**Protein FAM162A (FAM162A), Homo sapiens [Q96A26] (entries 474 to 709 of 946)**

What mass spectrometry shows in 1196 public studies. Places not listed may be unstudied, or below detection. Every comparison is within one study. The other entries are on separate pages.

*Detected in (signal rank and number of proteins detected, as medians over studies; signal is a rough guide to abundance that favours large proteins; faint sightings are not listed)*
HaCaT cells | no. 1700 of 3900 (5 studies, 710 to 2100)
SCC-25 cells | no. 1600 of 3300 (1 study)
induced neurons | no. 2300 of 6900 (4 studies, 1600 to 4100)
HFE cells | no. 1100 of 1700 (1 study)
cardiac fibroblasts | no. 1600 of 3200 (2 studies, 1400 to 1700)
A549-ACE2 cells | no. 2100 of 5700 (3 studies, 1800 to 3600)
ALL-SIL cells | no. 1600 of 3300 (1 study)
lung | no. 2000 of 5300 (6 studies, 1400 to 4000)
SUM159PT cells | no. 2100 of 5600 (4 studies, 660 to 3300)
HK-2 cells | no. 1900 of 4600 (2 studies, 1500 to 2300)
MM.1S cells | no. 2100 of 5900 (7 studies, 940 to 4600)
SK-N-BE(2) cells (Homo sapiens with Human alphaherpesvirus 3) | no. 2100 of 5600 (1 study)
stem cell-derived cerebral organoids | no. 2100 of 5600 (1 study)
SW48 cells | no. 1600 of 3400 (1 study)
T24 cells | no. 2300 of 6400 (2 studies, 1900 to 2600)
T2 cells | no. 1900 of 4700 (1 study)
A431/CCKBR cells | no. 1700 of 3500 (1 study)
thyroid | no. 1200 of 1900 (1 study)
bone marrow mesenchymal stromal cells | no. 2000 of 4800 (2 studies, 1800 to 2200)
prostate | no. 1900 of 4700 (2 studies, 1400 to 2500)
MOLT-4 cells | no. 2100 of 5600 (2 studies, 760 to 3500)
AsPC-1 cells | no. 2300 of 6700 (1 study)
midbrain organoids | no. 2200 of 6300 (1 study)
A549 cells | no. 2300 of 6400 (25 studies, middle half 1800 to 2800)
HSC-6 cells | no. 1600 of 3200 (1 study)
low-grade serous ovarian cancer cells | no. 1700 of 3400 (1 study)
iPSC-derived astrocytes (Homo sapiens with JC polyomavirus) | no. 2500 of 7600 (1 study)
sonicate fluid | no. 1500 of 2700 (1 study)
Mono-Mac-6 cells | no. 2200 of 6000 (1 study)
umbilical vein endothelial cells | no. 2200 of 5900 (3 studies, 1800 to 2200)
THP-1 macrophages | no. 2100 of 5500 (4 studies, 1600 to 2600)
VCaP cells | no. 2300 of 6300 (2 studies, 1900 to 2600)
NT2-D1 cells | no. 2000 of 4800 (1 study)
U2OS cells | no. 2100 of 5200 (14 studies, middle half 1900 to 2500)
lymph node | no. 1300 of 2000 (1 study)
A549 cells (Homo sapiens with Influenza A virus) | no. 2400 of 7100 (4 studies, 910 to 3300)
olfactory mucosa | no. 1700 of 3300 (1 study)
OE19 cells | no. 1700 of 3200 (1 study)
B-ALL cells | no. 1200 of 1800 (1 study)
H1944 cells | no. 1500 of 2700 (1 study)
alveolar type 2 epithelial cells | no. 1500 of 2600 (1 study)
bone marrow mesenchymal stem cells | no. 1800 of 4000 (1 study)
HMEC-1 cells | no. 1700 of 3300 (1 study)
EOL-1 cells | no. 2200 of 5900 (1 study)
NALM-6 cells | no. 2600 of 8100 (1 study)
neural stem cells | no. 2700 of 8400 (2 studies, 1500 to 3900)
infrarenal aorta | no. 1400 of 2300 (1 study)
SGBS preadipocytes | no. 1500 of 2600 (1 study)
KBM-7 cells | no. 2600 of 7500 (1 study)
JeKo-1 cells | no. 2200 of 5500 (1 study)
luminal progenitor cells | no. 2300 of 5800 (1 study)
U937 cells | no. 2300 of 5800 (5 studies, 1400 to 2400)
MO3.13 cells | no. 1700 of 3200 (1 study)
thrombus | no. 1400 of 2300 (1 study)
N/TERT keratinocytes | no. 2000 of 4700 (1 study)
UT-7 cells | no. 2300 of 5900 (1 study)
metastatic pancreatic ductal adenocarcinoma tumor | no. 2500 of 7000 (1 study)
cancer cell lines | no. 2500 of 6900 (2 studies, 1800 to 3200)
LNCaP-abl cells | no. 1300 of 1900 (1 study)
iris | no. 1600 of 2800 (1 study)
monocyte-derived mature dendritic cells (Homo sapiens with Human alphaherpesvirus 2) | no. 1900 of 3900 (1 study)
H1688 cells | no. 1400 of 2200 (1 study)
NIH:OVCAR-3 cells | no. 2100 of 4900 (1 study)
activated CD4+ T cells | no. 1800 of 3400 (1 study)
bone marrow stromal cells | no. 1600 of 2800 (2 studies, 870 to 2300)
SUIT-2 cells | no. 1500 of 2500 (1 study)
lymphoblastoid cells | no. 1800 of 3600 (2 studies, 1100 to 2500)
dermal fibroblasts | no. 2300 of 5800 (7 studies, 890 to 3100)
cerebellum | no. 1900 of 3700 (5 studies, 510 to 2300)
LX-2 cells | no. 2600 of 7300 (2 studies, 2400 to 2800)
HSB-2 cells | no. 1800 of 3300 (1 study)
tumor pericytes | no. 2300 of 5600 (1 study)
mitral valve | no. 1700 of 3000 (1 study)
A1847 cells | no. 2000 of 4400 (1 study)
MDA-MB-231 cells | no. 2100 of 4700 (25 studies, middle half 1900 to 2800)
HPDE cells | no. 1600 of 2500 (1 study)
A2780 cells | no. 2700 of 7300 (3 studies, 1100 to 2800)
meibomian gland carcinoma cells | no. 1900 of 3800 (1 study)
Ishikawa cells | no. 2300 of 5400 (2 studies, 2200 to 2300)
143B cells | no. 2100 of 4500 (1 study)
MOLT-16 cells | no. 1800 of 3400 (1 study)
CD8+ T cell clones | no. 1700 of 2800 (1 study)
DKFZ-BT40 cells | no. 2300 of 5600 (1 study)
Hs 766T cells | no. 1600 of 2700 (1 study)
U251 cells | no. 2300 of 5400 (3 studies, 1600 to 2800)
olfactory bulb | no. 1800 of 3300 (1 study)
adipose tissue mast cells | no. 1700 of 3000 (1 study)
breast tumor | no. 2100 of 4100 (5 studies, 610 to 2800)
oral squamous cell carcinoma | no. 2200 of 4600 (1 study)
brainstem organoids | no. 1800 of 3000 (1 study)
pluripotent stem cell-derived neurons | no. 2100 of 4100 (1 study)
dorsolateral prefrontal cortex | no. 1700 of 2800 (1 study)
dentate gyrus | no. 2300 of 4900 (1 study)
macrophages | no. 2000 of 3600 (2 studies, 1800 to 2200)
TEX cells | no. 2700 of 6800 (1 study)
RERF-LC-KJ cells | no. 1900 of 3300 (1 study)
KMS-34 cells | no. 2300 of 4700 (1 study)
LN-229 cells | no. 1800 of 2900 (1 study)
internal thoracic artery endothelial cells | no. 1800 of 3000 (1 study)
SH-SY5Y cells | no. 2900 of 7500 (13 studies, middle half 2200 to 3300)
HEK293A cells | no. 2200 of 4400 (1 study)
NBL-S cells | no. 2100 of 3900 (1 study)
pancreatic duct-like organoids | no. 2400 of 5200 (2 studies, 1100 to 3700)
C-28/I2 cells | no. 2100 of 3800 (1 study)
NCI-H2030 cells | no. 2500 of 5600 (2 studies, 2400 to 2700)
SW480 and SW620 cells | no. 2000 of 3700 (1 study)
myospheres | no. 1700 of 2500 (1 study)
HUVEC-CS cells | no. 2600 of 5900 (1 study)
Ewing sarcoma xenograft tumors (Homo sapiens with Mus musculus) | no. 2500 of 5600 (1 study)
AC16 cells (Homo sapiens with Severe acute respiratory syndrome coronavirus 2) | no. 2200 of 4400 (1 study)
epithelial cells | no. 1800 of 2900 (1 study)
WI-38 cells | no. 1700 of 2500 (1 study)
THP-1 cells (Homo sapiens with Mycobacterium marinum) | no. 1900 of 3100 (1 study)
AML blasts | no. 2600 of 5800 (2 studies, 1800 to 3400)
lung tumor | no. 2300 of 4700 (5 studies, 1200 to 3500)
A549 cells (Homo sapiens with Simian adenovirus Y25 with Severe acute respiratory syndrome coronavirus 2) | no. 2700 of 6400 (1 study)
SK-N-SH cells | no. 2000 of 3300 (1 study)
THP-1 cells | no. 2700 of 6000 (8 studies, middle half 1100 to 3300)
naive T cells | no. 2500 of 5400 (1 study)
RS4;11 cells | no. 2600 of 5800 (1 study)
Caki-2 cells | no. 2000 of 3300 (1 study)
QH cells | no. 2100 of 3500 (1 study)
brain microvascular endothelial cells | no. 2500 of 5100 (4 studies, 2400 to 3100)
coronary artery smooth muscle cells | no. 2200 of 3800 (1 study)
2102Ep cells | no. 2000 of 3200 (1 study)
LNCaP AI cells | no. 2900 of 6700 (1 study)
HPAC cells | no. 2300 of 4300 (2 studies, 1500 to 3100)
GSC456 glioblastoma stem cells | no. 3000 of 7000 (1 study)
WM239A cells | no. 3000 of 7200 (1 study)
thymus | no. 2000 of 3100 (1 study)
hTERT RPE-1 cells | no. 3000 of 7100 (3 studies, 1500 to 4600)
iPSC-derived cardiomyocyte differentiation culture | no. 2400 of 4400 (1 study)
ERα-CALUX cells | no. 2500 of 4700 (1 study)
induced regulatory T cells | no. 2100 of 3500 (1 study)
UPMM2 cells | no. 2000 of 3000 (1 study)
ovarian clear cell carcinoma cells | no. 2900 of 6100 (1 study)
T-ALL cells | no. 3200 of 7500 (1 study)
aortic valve | no. 2300 of 3800 (1 study)
SKOV3-IP1 cells | no. 2900 of 6300 (1 study)
Purkinje cells | no. 2200 of 3400 (1 study)
germinal vesicle oocytes | no. 2900 of 6000 (1 study)
CA1 region of hippocampus | no. 2700 of 5300 (1 study)
HPNE cells | no. 2600 of 4900 (1 study)
frontal lobe | no. 2000 of 2900 (1 study)
ECRF24 cells | no. 2200 of 3300 (1 study)
embryonic stem cells | no. 3200 of 7200 (5 studies, 1400 to 4700)
MEL202 R625G-DEG cells | no. 3400 of 7900 (1 study)
Burkitt lymphoma tumor | no. 2600 of 4900 (1 study)
endothelial cells | no. 2500 of 4300 (1 study)
IGROV1 cells | no. 2800 of 5200 (1 study)
HFF-1 cells (Homo sapiens with Human betaherpesvirus 5) | no. 2700 of 5100 (1 study)
mesenchymal stem cells | no. 2200 of 3300 (3 studies, 1100 to 4600)
MRC-5 cells | no. 3000 of 5900 (1 study)
blood neutrophils | no. 2400 of 3800 (5 studies, 1300 to 3300)
CD34+ hematopoietic stem/progenitor cells | no. 3200 of 7000 (1 study)
cancer-associated fibroblasts | no. 3200 of 6700 (2 studies, 2400 to 4000)
SK-N-SH cells (Homo sapiens with West Nile virus) | no. 2200 of 3200 (1 study)
NLF cells | no. 2400 of 3600 (1 study)
SW1990 cells | no. 3400 of 7000 (1 study)
KCNR cells | no. 3800 of 8700 (1 study)
NCI-H1568 cells | no. 3500 of 7200 (1 study)
A549 cells (Homo sapiens with Human adenovirus C serotype 5) | no. 3100 of 5600 (1 study)
RPE1 cells | no. 2800 of 4600 (3 studies, 2000 to 3300)
vertebra | no. 3100 of 5700 (1 study)
HFF-1 cells | no. 3000 of 5400 (3 studies, 1600 to 3200)
CaOV3 cells | no. 2900 of 5000 (1 study)
iPSC-derived dopaminergic neurons | no. 3900 of 8800 (1 study)
LOUCY cells | no. 2500 of 3600 (1 study)
DU145 cells | no. 3300 of 6200 (2 studies, 2200 to 4400)
gingival fibroblasts (Homo sapiens with Human alphaherpesvirus 1) | no. 3000 of 5200 (1 study)
fibroblasts (Homo sapiens with Human betaherpesvirus 5) | no. 3400 of 6900 (1 study)
A549 cells (Homo sapiens with Influenza B virus) | no. 3000 of 5300 (1 study)
choroid plexus organoids | no. 3300 of 6300 (1 study)
cholangiocytes | no. 3600 of 7500 (1 study)
MRC-5 cells (Homo sapiens with Simian adenovirus Y25 with Severe acute respiratory syndrome coronavirus 2) | no. 3300 of 5900 (1 study)
OCI-Ly1 cells | no. 3800 of 7900 (1 study)
organotypic epidermis | no. 3500 of 6700 (1 study)
SEM cells | no. 3900 of 8100 (1 study)
iPSC-derived endothelial cells | no. 3500 of 6700 (1 study)
pancreatic stellate cells | no. 2800 of 4200 (1 study)
SiHa cells (Homo sapiens with Human papillomavirus type 16) | no. 2700 of 3900 (1 study)
tumor | no. 3400 of 6200 (1 study)
H4 cells | no. 3100 of 5100 (1 study)
peripheral blood mononuclear cells | no. 3500 of 6300 (3 studies, 610 to 3800)
ML-2 cells | no. 3400 of 5800 (1 study)
skull | no. 3200 of 5100 (1 study)
HFFF-TERT fibroblasts (Homo sapiens with human cytomegalovirus) | no. 3400 of 5800 (1 study)
A549 cells (Homo sapiens with Severe acute respiratory syndrome coronavirus 2) | no. 3000 of 4500 (3 studies, 890 to 3000)
urothelial cells (Homo sapiens with BK polyomavirus) | no. 3900 of 7500 (1 study)
SK-N-SH cells (Homo sapiens with Severe acute respiratory syndrome coronavirus 2) | no. 3000 of 4600 (1 study)
HFFF-TERT fibroblasts (Homo sapiens with Human betaherpesvirus 5) | no. 4000 of 7800 (1 study)
urothelial cells | no. 3900 of 7500 (1 study)
perirhinal cortex | no. 3200 of 4900 (1 study)
NCI-H660 cells | no. 4400 of 9500 (1 study)
THP-1 cells (Homo sapiens with Semliki Forest virus) | no. 3200 of 4900 (1 study)
1BR3-hTERT cells | no. 3900 of 7400 (1 study)
ES-2 cells | no. 3200 of 4800 (1 study)
synovial membrane | no. 3800 of 7000 (1 study)
medulloblastoma | no. 4000 of 7700 (2 studies, 2400 to 5600)
entorhinal cortex | no. 3200 of 4800 (1 study)
melanoma | no. 4100 of 7300 (1 study)
HFFF2 cells (Homo sapiens with Human betaherpesvirus 5) | no. 4000 of 6800 (1 study)
Mast97 cells | no. 4500 of 8700 (1 study)
SK-MEL-2 cells | no. 4000 of 6600 (1 study)
MCF7 and T47D cells | no. 4300 of 7400 (1 study)
renal proximal tubular epithelial cells (Homo sapiens with BK polyomavirus) | no. 4300 of 7500 (1 study)
testis | no. 3800 of 5700 (1 study)
renal proximal tubular epithelial cells | no. 4400 of 7500 (1 study)
pancreatic neuroendocrine neoplasm | no. 4300 of 7000 (1 study)
iPSC-derived neural cells | no. 4700 of 8300 (1 study)
osteosarcoma cells | no. 4300 of 7100 (1 study)
Flp-In T-REx 293 cells | no. 4700 of 8300 (1 study)
HCCLM3 cells | no. 4000 of 5800 (1 study)
MD55A3 cells | no. 4600 of 7700 (1 study)
HFFF2 cells | no. 4400 of 6700 (1 study)
cervical squamous cell carcinoma cells | no. 4400 of 6300 (1 study)
foreskin fibroblasts | no. 5300 of 9000 (1 study)
embryoid bodies | no. 4800 of 7200 (1 study)
Flp-In 293 cells | no. 5100 of 7700 (1 study)
MAST109 cells | no. 5500 of 8700 (1 study)
D283 Med cells | no. 6000 of 9600 (1 study)
lymphoma cell lines | no. 5900 of 9100 (1 study)
medulloblastoma tumor | no. 5700 of 8300 (1 study)

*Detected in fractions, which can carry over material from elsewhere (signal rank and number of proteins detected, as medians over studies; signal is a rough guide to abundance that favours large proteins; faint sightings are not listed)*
MCF-12F cells, mitochondria | no. 34 of 2100 (1 study)
induced pluripotent stem cells, mitochondria-enriched membranes | no. 110 of 3300 (1 study)
T47D cells, mitochondria | no. 86 of 2100 (1 study)
MDA-MB-231 cells, mitochondria | no. 94 of 2100 (1 study)
U2OS cells, mitochondria-enriched membranes | no. 130 of 3900 (1 study)
HEK293T cells, mitochondria | no. 110 of 2800 (3 studies, 100 to 290)
SK-N-BE(2)-C cells, plasma membrane | no. 190 of 4900 (1 study)
HCT116 cells, mitochondria | no. 120 of 1900 (2 studies, 75 to 160)
P493-6 cells, membranes | no. 150 of 2700 (1 study)
SK-N-AS cells, plasma membrane | no. 200 of 4400 (1 study)
SHEP21N cells, membranes | no. 180 of 3200 (1 study)
umbilical vein endothelial cells, mitochondria (Homo sapiens with Acinetobacter baumannii) | no. 180 of 2600 (1 study)
IMR-5 cells, plasma membrane | no. 250 of 4500 (1 study)